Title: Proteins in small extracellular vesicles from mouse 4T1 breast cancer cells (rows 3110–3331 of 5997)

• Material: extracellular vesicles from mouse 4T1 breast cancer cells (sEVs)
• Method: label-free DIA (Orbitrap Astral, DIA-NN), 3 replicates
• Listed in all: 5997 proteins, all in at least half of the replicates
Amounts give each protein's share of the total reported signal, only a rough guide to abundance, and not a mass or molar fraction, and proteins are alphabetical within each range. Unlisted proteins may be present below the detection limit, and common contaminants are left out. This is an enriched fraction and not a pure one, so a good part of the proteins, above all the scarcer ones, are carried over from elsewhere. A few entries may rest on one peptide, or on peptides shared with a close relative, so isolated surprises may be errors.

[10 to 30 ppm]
{"gene_name": "Abcb11", "protein_name": "Bile salt export pump", "known_location": "apical cell membrane and recycling endosome membrane"}
{"gene_name": "Ablim1", "protein_name": "Actin-binding LIM protein 1", "known_location": "cytoplasm and cytoskeleton"}
{"gene_name": "Acap2", "protein_name": "Arf-GAP with coiled-coil, ANK repeat and PH domain-containing protein 2", "known_location": "endosome membrane and cell membrane"}
{"gene_name": "Acot13", "protein_name": "Acyl-coenzyme A thioesterase 13", "known_location": "cytoplasm and cytosol"}
{"gene_name": "Acvr2a", "protein_name": "Activin receptor type-2A", "known_location": "cell membrane"}
{"gene_name": "Ada", "protein_name": "Adenosine deaminase", "known_location": "cell membrane and cell junction"}
{"gene_name": "Adissp", "protein_name": "Adipose-secreted signaling protein", "known_location": "secreted"}
{"gene_name": "Agap1", "protein_name": "Arf-GAP with GTPase, ANK repeat and PH domain-containing protein 1", "known_location": "cytoplasm"}
{"gene_name": "Agap3", "protein_name": "Arf-GAP with GTPase, ANK repeat and PH domain-containing protein 3", "known_location": "cytoplasm"}
{"gene_name": "Agpat4", "protein_name": "1-acyl-sn-glycerol-3-phosphate acyltransferase delta", "known_location": "endoplasmic reticulum"}
{"gene_name": "Aifm1", "protein_name": "Apoptosis-inducing factor 1, mitochondrial", "known_location": "mitochondrion and cytoplasm"}
{"gene_name": "Aifm2", "protein_name": "Ferroptosis suppressor protein 1", "known_location": "lipid droplet and cell membrane"}
{"gene_name": "Ankrd13a", "protein_name": "Ankyrin repeat domain-containing protein 13A", "known_location": "cell membrane and late endosome"}
{"gene_name": "Arfip1", "protein_name": "Arfaptin-1", "known_location": "Golgi"}
{"gene_name": "Arg2", "protein_name": "Arginase-2, mitochondrial", "known_location": "mitochondrion"}
{"gene_name": "Arid1a", "protein_name": "AT-rich interactive domain-containing protein 1A", "known_location": "nucleus"}
{"gene_name": "Arih2", "protein_name": "E3 ubiquitin-protein ligase ARIH2", "known_location": "nucleus and cytoplasm"}
{"gene_name": "Atp10a", "protein_name": "Phospholipid-transporting ATPase VA", "known_location": "cell membrane and endoplasmic reticulum"}
{"gene_name": "Atp9b", "protein_name": "Probable phospholipid-transporting ATPase IIB", "known_location": "Golgi"}
{"gene_name": "Aurka", "protein_name": "Aurora kinase A", "known_location": "cytoplasm and cytoskeleton"}
{"gene_name": "Aurkb", "protein_name": "Aurora kinase B", "known_location": "nucleus and chromosome"}
{"gene_name": "Bag3", "protein_name": "BAG family molecular chaperone regulator 3", "known_location": "nucleus and cytoplasm"}
{"gene_name": "Bckdk", "protein_name": "Branched-chain alpha-ketoacid dehydrogenase kinase", "known_location": "mitochondrion"}
{"gene_name": "Bgn", "protein_name": "Biglycan", "known_location": "secreted and extracellular space"}
{"gene_name": "Brcc3", "protein_name": "Lys-63-specific deubiquitinase BRCC36", "known_location": "nucleus and cytoplasm"}
{"gene_name": "Brd4", "protein_name": "Bromodomain-containing protein 4", "known_location": "nucleus and chromosome"}
{"gene_name": "Bri3bp", "protein_name": "BRI3-binding protein", "known_location": "mitochondrion"}
{"gene_name": "Cdca3", "protein_name": "Cell division cycle-associated protein 3", "known_location": "cytoplasm and cytosol"}
{"gene_name": "Cdk9", "protein_name": "Cyclin-dependent kinase 9", "known_location": "nucleus and cytoplasm"}
{"gene_name": "Celsr2", "protein_name": "Cadherin EGF LAG seven-pass G-type receptor 2", "known_location": "cell membrane"}
{"gene_name": "Chrac1", "protein_name": "Chromatin accessibility complex protein 1", "known_location": "nucleus"}
{"gene_name": "Cmip", "protein_name": "C-Maf-inducing protein", "known_location": "nucleus and cytoplasm"}
{"gene_name": "Cmpk2", "protein_name": "UMP-CMP kinase 2, mitochondrial", "known_location": "mitochondrion"}
{"gene_name": "Cog1", "protein_name": "Conserved oligomeric Golgi complex subunit 1", "known_location": "Golgi"}
{"gene_name": "Commd10", "protein_name": "COMM domain-containing protein 10", "known_location": "cytoplasm and nucleus"}
{"gene_name": "Commd2", "protein_name": "COMM domain-containing protein 2", "known_location": "cytoplasm"}
{"gene_name": "Cox15", "protein_name": "Heme A synthase COX15", "known_location": "mitochondrion"}
{"gene_name": "Cstf1", "protein_name": "Cleavage stimulation factor subunit 1", "known_location": "nucleus"}
{"gene_name": "Cstf2", "protein_name": "Cleavage stimulation factor subunit 2", "known_location": "nucleus"}
{"gene_name": "Cxcl5", "protein_name": "C-X-C motif chemokine 5", "known_location": "secreted"}
{"gene_name": "Cysrt1", "protein_name": "Cysteine-rich tail protein 1", "known_location": "cornified envelope"}
{"gene_name": "Dad1", "protein_name": "Dolichyl-diphosphooligosaccharide--protein glycosyltransferase subunit DAD1", "known_location": "endoplasmic reticulum"}
{"gene_name": "Dbn1", "protein_name": "Drebrin", "known_location": "cytoplasm and cell projection"}
{"gene_name": "Dcaf5", "protein_name": "DDB1- and CUL4-associated factor 5", "known_location": ""}
{"gene_name": "Ddb2", "protein_name": "DNA damage-binding protein 2", "known_location": "nucleus and chromosome"}
{"gene_name": "Ddi2", "protein_name": "Protein DDI1 homolog 2", "known_location": "cytoplasm and cytosol"}
{"gene_name": "Ddt", "protein_name": "D-dopachrome decarboxylase", "known_location": "cytoplasm"}
{"gene_name": "Depdc7", "protein_name": "DEP domain-containing protein 7", "known_location": ""}
{"gene_name": "Dhx29", "protein_name": "ATP-dependent RNA helicase DHX29", "known_location": "cytoplasm"}
{"gene_name": "Dnaja4", "protein_name": "DnaJ homolog subfamily A member 4", "known_location": "membrane"}
{"gene_name": "Dnajb11", "protein_name": "DnaJ homolog subfamily B member 11", "known_location": "endoplasmic reticulum"}
{"gene_name": "Dph1", "protein_name": "2-(3-amino-3-carboxypropyl)histidine synthase subunit 1", "known_location": "nucleus and cytoplasm"}
{"gene_name": "Dyrk1a", "protein_name": "Dual specificity tyrosine-phosphorylation-regulated kinase 1A", "known_location": "nucleus"}
{"gene_name": "Eeig2", "protein_name": "EEIG family member 2", "known_location": ""}
{"gene_name": "Ehbp1", "protein_name": "EH domain-binding protein 1", "known_location": "cytoplasm and membrane"}
{"gene_name": "Eipr1", "protein_name": "EARP and GARP complex-interacting protein 1", "known_location": "Golgi"}
{"gene_name": "Emc1", "protein_name": "ER membrane protein complex subunit 1", "known_location": "endoplasmic reticulum"}
{"gene_name": "Eml3", "protein_name": "Echinoderm microtubule-associated protein-like 3", "known_location": "cytoplasm and cytoskeleton"}
{"gene_name": "Emp2", "protein_name": "Epithelial membrane protein 2", "known_location": "Golgi and cell membrane"}
{"gene_name": "Esrp1", "protein_name": "Epithelial splicing regulatory protein 1", "known_location": "nucleus"}
{"gene_name": "Eva1b", "protein_name": "Protein eva-1 homolog B", "known_location": "membrane"}
{"gene_name": "Exoc2", "protein_name": "Exocyst complex component 2", "known_location": "midbody and midbody ring"}
{"gene_name": "Exosc10", "protein_name": "Exosome complex component 10", "known_location": "cytoplasm and nucleus"}
{"gene_name": "Exosc3", "protein_name": "Exosome complex component RRP40", "known_location": "cytoplasm and nucleus"}
{"gene_name": "F2rl1", "protein_name": "Proteinase-activated receptor 2", "known_location": "cell membrane"}
{"gene_name": "Faf1", "protein_name": "FAS-associated factor 1", "known_location": "nucleus"}
{"gene_name": "Fam107b", "protein_name": "Protein FAM107B", "known_location": ""}
{"gene_name": "Fbxo3", "protein_name": "F-box only protein 3", "known_location": "nucleus"}
{"gene_name": "Fbxo4", "protein_name": "F-box only protein 4", "known_location": "cytoplasm"}
{"gene_name": "Fcho2", "protein_name": "F-BAR domain only protein 2", "known_location": "membrane and clathrin-coated pit"}
{"gene_name": "Fntb", "protein_name": "Protein farnesyltransferase subunit beta", "known_location": ""}
{"gene_name": "Fpgs", "protein_name": "Folylpolyglutamate synthase, mitochondrial", "known_location": "mitochondrion and cytoplasm"}
{"gene_name": "Frem1", "protein_name": "FRAS1-related extracellular matrix protein 1", "known_location": "secreted and extracellular space"}
{"gene_name": "Fus", "protein_name": "RNA-binding protein FUS", "known_location": "nucleus"}
{"gene_name": "Fyco1", "protein_name": "FYVE and coiled-coil domain-containing protein 1", "known_location": "cytoplasmic vesicle and autophagosome"}
{"gene_name": "Gnpda1", "protein_name": "Glucosamine-6-phosphate deaminase 1", "known_location": "cytoplasm"}
{"gene_name": "Gpsm2", "protein_name": "G-protein-signaling modulator 2", "known_location": "cytoplasm and cell cortex"}
{"gene_name": "Gtf2f2", "protein_name": "General transcription factor IIF subunit 2", "known_location": "nucleus"}
{"gene_name": "Hddc2", "protein_name": "5'-deoxynucleotidase HDDC2", "known_location": ""}
{"gene_name": "Hdhd2", "protein_name": "Haloacid dehalogenase-like hydrolase domain-containing protein 2", "known_location": ""}
{"gene_name": "Heatr5a", "protein_name": "HEAT repeat-containing protein 5A", "known_location": ""}
{"gene_name": "Hikeshi", "protein_name": "Protein Hikeshi", "known_location": "cytoplasm and cytosol"}
{"gene_name": "Hpf1", "protein_name": "Histone PARylation factor 1", "known_location": "chromosome and nucleus"}
{"gene_name": "Htatip2", "protein_name": "Protein HTATIP2", "known_location": "cytoplasm"}
{"gene_name": "Ifnar1", "protein_name": "Interferon alpha/beta receptor 1", "known_location": "cell membrane and late endosome"}
{"gene_name": "Igf2bp1", "protein_name": "Insulin-like growth factor 2 mRNA-binding protein 1", "known_location": "nucleus and cytoplasm"}
{"gene_name": "Il13ra1", "protein_name": "Interleukin-13 receptor subunit alpha-1", "known_location": "membrane"}
{"gene_name": "Inppl1", "protein_name": "Phosphatidylinositol 3,4,5-trisphosphate 5-phosphatase 2", "known_location": "cytoplasm and cytosol"}
{"gene_name": "Ints4", "protein_name": "Integrator complex subunit 4", "known_location": "nucleus and cytoplasm"}
{"gene_name": "Ipo8", "protein_name": "Importin-8", "known_location": "cytoplasm and nucleus"}
{"gene_name": "Isoc1", "protein_name": "Isochorismatase domain-containing protein 1", "known_location": ""}
{"gene_name": "Itpripl2", "protein_name": "Inositol 1,4,5-trisphosphate receptor-interacting protein-like 2", "known_location": "membrane"}
{"gene_name": "Itsn1", "protein_name": "Intersectin-1", "known_location": "endomembrane system and synapse"}
{"gene_name": "Iws1", "protein_name": "Protein IWS1 homolog", "known_location": "nucleus"}
{"gene_name": "Kbtbd2", "protein_name": "Kelch repeat and BTB domain-containing protein 2", "known_location": ""}
{"gene_name": "Kctd3", "protein_name": "BTB/POZ domain-containing protein KCTD3", "known_location": "cell membrane"}
{"gene_name": "Kdm2a", "protein_name": "Lysine-specific demethylase 2A", "known_location": "nucleus and nucleoplasm"}
{"gene_name": "Kdm6a", "protein_name": "Lysine-specific demethylase 6A", "known_location": "nucleus"}
{"gene_name": "Keap1", "protein_name": "Kelch-like ECH-associated protein 1", "known_location": "cytoplasm and nucleus"}
{"gene_name": "Kif2a", "protein_name": "Kinesin-like protein KIF2A", "known_location": "cytoplasm and cytoskeleton"}
{"gene_name": "Kif3b", "protein_name": "Kinesin-like protein KIF3B", "known_location": "cytoplasm and cytoskeleton"}
{"gene_name": "Klc3", "protein_name": "Kinesin light chain 3", "known_location": "cytoplasm and cytoskeleton"}
{"gene_name": "Klhl9", "protein_name": "Kelch-like protein 9", "known_location": ""}
{"gene_name": "Lactb2", "protein_name": "Endoribonuclease LACTB2", "known_location": "mitochondrion"}
{"gene_name": "Lamb2", "protein_name": "Laminin subunit beta-2", "known_location": "secreted and extracellular space"}
{"gene_name": "Lamtor3", "protein_name": "Ragulator complex protein LAMTOR3", "known_location": "late endosome membrane"}
{"gene_name": "Lrrc8d", "protein_name": "Volume-regulated anion channel subunit LRRC8D", "known_location": "cell membrane and endoplasmic reticulum"}
{"gene_name": "Lrrk1", "protein_name": "Leucine-rich repeat serine/threonine-protein kinase 1", "known_location": "cytoplasm and cell membrane"}
{"gene_name": "Lss", "protein_name": "Lanosterol synthase", "known_location": "endoplasmic reticulum"}
{"gene_name": "Mcrip1", "protein_name": "Mapk-regulated corepressor-interacting protein 1", "known_location": "nucleus and cytoplasm"}
{"gene_name": "Me1", "protein_name": "NADP-dependent malic enzyme", "known_location": "cytoplasm"}
{"gene_name": "Med15", "protein_name": "Mediator of RNA polymerase II transcription subunit 15", "known_location": "cytoplasm and nucleus"}
{"gene_name": "Med30", "protein_name": "Mediator of RNA polymerase II transcription subunit 30", "known_location": "nucleus"}
{"gene_name": "Mob2", "protein_name": "MOB kinase activator 2", "known_location": "nucleus and cytoplasm"}
{"gene_name": "Mrpl52", "protein_name": "Large ribosomal subunit protein mL52", "known_location": "mitochondrion"}
{"gene_name": "Mtmr10", "protein_name": "Myotubularin-related protein 10", "known_location": ""}
{"gene_name": "N4bp1", "protein_name": "NEDD4-binding protein 1", "known_location": "cytoplasm and cytosol"}
{"gene_name": "Nadk", "protein_name": "NAD kinase", "known_location": ""}
{"gene_name": "Nbn", "protein_name": "Nibrin", "known_location": "nucleus and chromosome"}
{"gene_name": "Necap1", "protein_name": "Adaptin ear-binding coat-associated protein 1", "known_location": "cytoplasmic vesicle and clathrin-coated vesicle membrane"}
{"gene_name": "Nectin3", "protein_name": "Nectin-3", "known_location": "cell membrane and postsynaptic cell membrane"}
{"gene_name": "Neurl4", "protein_name": "Neuralized-like protein 4", "known_location": "cytoplasm and cytoskeleton"}
{"gene_name": "Nob1", "protein_name": "RNA-binding protein NOB1", "known_location": "nucleus"}
{"gene_name": "Noc4l", "protein_name": "Nucleolar complex protein 4 homolog", "known_location": "nucleus and nucleolus"}
{"gene_name": "Nol6", "protein_name": "Nucleolar protein 6", "known_location": "nucleus and nucleolus"}
{"gene_name": "Notch3", "protein_name": "Neurogenic locus notch homolog protein 3", "known_location": "cell membrane and nucleus"}
{"gene_name": "Ntmt1", "protein_name": "N-terminal Xaa-Pro-Lys N-methyltransferase 1", "known_location": "nucleus"}
{"gene_name": "Nub1", "protein_name": "NEDD8 ultimate buster 1", "known_location": "nucleus"}
{"gene_name": "Nup107", "protein_name": "Nuclear pore complex protein Nup107", "known_location": "nucleus and nuclear pore complex"}
{"gene_name": "Oas2", "protein_name": "2'-5'-oligoadenylate synthase 2", "known_location": "cytoplasm and perinuclear region"}
{"gene_name": "Oas3", "protein_name": "2'-5'-oligoadenylate synthase 3", "known_location": "cytoplasm and nucleus"}
{"gene_name": "P2ry2", "protein_name": "P2Y purinoceptor 2", "known_location": "cell membrane"}
{"gene_name": "Padi1", "protein_name": "Protein-arginine deiminase type-1", "known_location": "cytoplasm"}
{"gene_name": "Paip1", "protein_name": "Polyadenylate-binding protein-interacting protein 1", "known_location": "cytoplasm"}
{"gene_name": "Pbld1", "protein_name": "Phenazine biosynthesis-like domain-containing protein 1", "known_location": ""}
{"gene_name": "Pcyt1b", "protein_name": "Choline-phosphate cytidylyltransferase B", "known_location": "endoplasmic reticulum and cytoplasm"}
{"gene_name": "Pdgfra", "protein_name": "Platelet-derived growth factor receptor alpha", "known_location": "cell membrane and cell projection"}
{"gene_name": "Pdzd8", "protein_name": "PDZ domain-containing protein 8", "known_location": "endoplasmic reticulum"}
{"gene_name": "Pgm3", "protein_name": "Phosphoacetylglucosamine mutase", "known_location": ""}
{"gene_name": "Phpt1", "protein_name": "14 kDa phosphohistidine phosphatase", "known_location": "cytoplasm"}
{"gene_name": "Pik3c2a", "protein_name": "Phosphatidylinositol 4-phosphate 3-kinase C2 domain-containing subunit alpha", "known_location": "cell membrane and cytoplasmic vesicle"}
{"gene_name": "Plekha2", "protein_name": "Pleckstrin homology domain-containing family A member 2", "known_location": "cytoplasm and cell membrane"}
{"gene_name": "Plekho2", "protein_name": "Pleckstrin homology domain-containing family O member 2", "known_location": ""}
{"gene_name": "Pmepa1", "protein_name": "Protein TMEPAI", "known_location": "early endosome membrane and Golgi"}
{"gene_name": "Poglut2", "protein_name": "Protein O-glucosyltransferase 2", "known_location": "endoplasmic reticulum"}
{"gene_name": "Polr1a", "protein_name": "DNA-directed RNA polymerase I subunit RPA1", "known_location": "nucleus and nucleolus"}
{"gene_name": "Ppcs", "protein_name": "Phosphopantothenate--cysteine ligase", "known_location": ""}
{"gene_name": "Ppef2", "protein_name": "Serine/threonine-protein phosphatase with EF-hands 2", "known_location": ""}
{"gene_name": "Ppig", "protein_name": "Peptidyl-prolyl cis-trans isomerase G", "known_location": "nucleus"}
{"gene_name": "Ppm1g", "protein_name": "Protein phosphatase 1G", "known_location": "nucleus and membrane"}
{"gene_name": "Ppp4r1", "protein_name": "Serine/threonine-protein phosphatase 4 regulatory subunit 1", "known_location": ""}
{"gene_name": "Ppwd1", "protein_name": "Peptidylprolyl isomerase domain and WD repeat-containing protein 1", "known_location": "nucleus"}
{"gene_name": "Prkd3", "protein_name": "Serine/threonine-protein kinase D3", "known_location": "cytoplasm and membrane"}
{"gene_name": "Prmt7", "protein_name": "Protein arginine N-methyltransferase 7", "known_location": "cytoplasm and cytosol"}
{"gene_name": "Psmd10", "protein_name": "26S proteasome non-ATPase regulatory subunit 10", "known_location": "cytoplasm and nucleus"}
{"gene_name": "Q9CYI0", "protein_name": "Protein Njmu-R1", "known_location": ""}
{"gene_name": "Rab24", "protein_name": "Ras-related protein Rab-24", "known_location": "cytoplasm and cytosol"}
{"gene_name": "Rab3gap2", "protein_name": "Rab3 GTPase-activating protein non-catalytic subunit", "known_location": "cytoplasm and endoplasmic reticulum"}
{"gene_name": "Rab4a", "protein_name": "Ras-related protein Rab-4A", "known_location": "membrane and cytoplasm"}
{"gene_name": "Rabgap1", "protein_name": "Rab GTPase-activating protein 1", "known_location": "cytoplasm and cytosol"}
{"gene_name": "Rbm14", "protein_name": "RNA-binding protein 14", "known_location": "nucleus and nucleolus"}
{"gene_name": "Rbpj", "protein_name": "Recombining binding protein suppressor of hairless", "known_location": "nucleus and cytoplasm"}
{"gene_name": "Rcbtb2", "protein_name": "RCC1 and BTB domain-containing protein 2", "known_location": "cytoplasmic vesicle and secretory vesicle"}
{"gene_name": "Rnf25", "protein_name": "E3 ubiquitin-protein ligase RNF25", "known_location": "cytoplasm"}
{"gene_name": "Rpia", "protein_name": "Ribose-5-phosphate isomerase", "known_location": ""}
{"gene_name": "Rprd1b", "protein_name": "Regulation of nuclear pre-mRNA domain-containing protein 1B", "known_location": "nucleus"}
{"gene_name": "Rpusd4", "protein_name": "Pseudouridylate synthase RPUSD4, mitochondrial", "known_location": "mitochondrion and nucleus"}
{"gene_name": "Rtn3", "protein_name": "Reticulon-3", "known_location": "endoplasmic reticulum and Golgi"}
{"gene_name": "Scpep1", "protein_name": "Retinoid-inducible serine carboxypeptidase", "known_location": "secreted"}
{"gene_name": "Sec61a1", "protein_name": "Protein transport protein Sec61 subunit alpha isoform 1", "known_location": "endoplasmic reticulum"}
{"gene_name": "Sema3c", "protein_name": "Semaphorin-3C", "known_location": "secreted"}
{"gene_name": "Sh3bp1", "protein_name": "SH3 domain-binding protein 1", "known_location": "cell projection and cell junction"}
{"gene_name": "Sirt2", "protein_name": "NAD-dependent protein deacetylase sirtuin-2", "known_location": "nucleus and cytoplasm"}
{"gene_name": "Slc31a2", "protein_name": "Protein SLC31A2", "known_location": "membrane and cytoplasmic vesicle membrane"}
{"gene_name": "Slc35a1", "protein_name": "CMP-sialic acid transporter", "known_location": "Golgi"}
{"gene_name": "Slc4a8", "protein_name": "Electroneutral sodium bicarbonate exchanger 1", "known_location": "cell membrane and apical cell membrane"}
{"gene_name": "Smap1", "protein_name": "Stromal membrane-associated protein 1", "known_location": "cell membrane"}
{"gene_name": "Smg1", "protein_name": "Serine/threonine-protein kinase SMG1", "known_location": "nucleus and cytoplasm"}
{"gene_name": "Spcs3", "protein_name": "Signal peptidase complex subunit 3", "known_location": "endoplasmic reticulum"}
{"gene_name": "Spred2", "protein_name": "Sprouty-related, EVH1 domain-containing protein 2", "known_location": "cell membrane and cytoplasmic vesicle"}
{"gene_name": "Sting1", "protein_name": "Stimulator of interferon genes protein", "known_location": "endoplasmic reticulum and cytoplasm"}
{"gene_name": "Stn1", "protein_name": "CST complex subunit STN1", "known_location": "nucleus and chromosome"}
{"gene_name": "Sts", "protein_name": "Steryl-sulfatase", "known_location": "microsome membrane and endoplasmic reticulum"}
{"gene_name": "Taf5l", "protein_name": "TAF5-like RNA polymerase II p300/CBP-associated factor-associated factor 65 kDa subunit 5L", "known_location": "nucleus"}
{"gene_name": "Tap1", "protein_name": "Antigen peptide transporter 1", "known_location": "endoplasmic reticulum"}
{"gene_name": "Tapbpl", "protein_name": "Tapasin-related protein", "known_location": "cell membrane and endoplasmic reticulum"}
{"gene_name": "Tax1bp1", "protein_name": "Tax1-binding protein 1 homolog", "known_location": "cytoplasm and mitochondrion"}
{"gene_name": "Tecr", "protein_name": "Very-long-chain enoyl-CoA reductase", "known_location": "endoplasmic reticulum"}
{"gene_name": "Timp2", "protein_name": "Metalloproteinase inhibitor 2", "known_location": "secreted"}
{"gene_name": "Tlr3", "protein_name": "Toll-like receptor 3", "known_location": "endoplasmic reticulum and endosome membrane"}
{"gene_name": "Tmsb10", "protein_name": "Thymosin beta-10", "known_location": "cytoplasm and cytoskeleton"}
{"gene_name": "Tnfrsf12a", "protein_name": "Tumor necrosis factor receptor superfamily member 12A", "known_location": "membrane"}
{"gene_name": "Tor1aip1", "protein_name": "Torsin-1A-interacting protein 1", "known_location": "nucleus"}
{"gene_name": "Tor3a", "protein_name": "Torsin-3A", "known_location": "cytoplasm and endoplasmic reticulum"}
{"gene_name": "Tradd", "protein_name": "Tumor necrosis factor receptor type 1-associated DEATH domain protein", "known_location": "nucleus and cytoplasm"}
{"gene_name": "Traf7", "protein_name": "E3 ubiquitin-protein ligase TRAF7", "known_location": "cytoplasmic vesicle and cytoplasm"}
{"gene_name": "Triobp", "protein_name": "TRIO and F-actin-binding protein", "known_location": "nucleus and cytoplasm"}
{"gene_name": "Tspan11", "protein_name": "Tetraspanin-11", "known_location": "membrane"}
{"gene_name": "Ttc39c", "protein_name": "Tetratricopeptide repeat protein 39C", "known_location": ""}
{"gene_name": "Tubb2b", "protein_name": "Tubulin beta-2B chain", "known_location": "cytoplasm and cytoskeleton"}
{"gene_name": "Tubgcp5", "protein_name": "Gamma-tubulin complex component 5", "known_location": "cytoplasm and cytoskeleton"}
{"gene_name": "Tubgcp6", "protein_name": "Gamma-tubulin complex component 6", "known_location": "cytoplasm and cytoskeleton"}
{"gene_name": "Ube2h", "protein_name": "Ubiquitin-conjugating enzyme E2 H", "known_location": ""}
{"gene_name": "Ube2o", "protein_name": "(E3-independent) E2 ubiquitin-conjugating enzyme UBE2O", "known_location": "cytoplasm and nucleus"}
{"gene_name": "Ubr2", "protein_name": "E3 ubiquitin-protein ligase UBR2", "known_location": "nucleus and chromosome"}
{"gene_name": "Ufd1", "protein_name": "Ubiquitin recognition factor in ER-associated degradation protein 1", "known_location": "nucleus and cytoplasm"}
{"gene_name": "Ulk3", "protein_name": "Serine/threonine-protein kinase ULK3", "known_location": "cytoplasm"}
{"gene_name": "Upf2", "protein_name": "Regulator of nonsense transcripts 2", "known_location": "cytoplasm and perinuclear region"}
{"gene_name": "Uprt", "protein_name": "Uracil phosphoribosyltransferase homolog", "known_location": "cytoplasm and nucleus"}
{"gene_name": "Usp25", "protein_name": "Ubiquitin carboxyl-terminal hydrolase 25", "known_location": "cytoplasm and nucleus"}
{"gene_name": "Usp38", "protein_name": "Ubiquitin carboxyl-terminal hydrolase 38", "known_location": "cytoplasm and nucleus"}
{"gene_name": "Usp39", "protein_name": "Ubiquitin carboxyl-terminal hydrolase 39", "known_location": "nucleus"}
{"gene_name": "Vps16", "protein_name": "Vacuolar protein sorting-associated protein 16 homolog", "known_location": "late endosome membrane and lysosome"}
{"gene_name": "Vps18", "protein_name": "Vacuolar protein sorting-associated protein 18 homolog", "known_location": "late endosome membrane and lysosome"}
{"gene_name": "Vti1a", "protein_name": "Vesicle transport through interaction with t-SNAREs homolog 1A", "known_location": "Golgi"}
{"gene_name": "Wdr11", "protein_name": "WD repeat-containing protein 11", "known_location": "cytoplasm and cytoskeleton"}
{"gene_name": "Ythdf3", "protein_name": "YTH domain-containing family protein 3", "known_location": "cytoplasm and cytosol"}
{"gene_name": "Zdhhc3", "protein_name": "Palmitoyltransferase ZDHHC3", "known_location": "Golgi"}
{"gene_name": "Zfpl1", "protein_name": "Zinc finger protein-like 1", "known_location": "Golgi"}
{"gene_name": "Zmpste24", "protein_name": "CAAX prenyl protease 1 homolog", "known_location": "endoplasmic reticulum and nucleus"}
{"gene_name": "Znf512", "protein_name": "Zinc finger protein 512", "known_location": "nucleus"}
{"gene_name": "Znrf1", "protein_name": "E3 ubiquitin-protein ligase ZNRF1", "known_location": "endosome and lysosome"}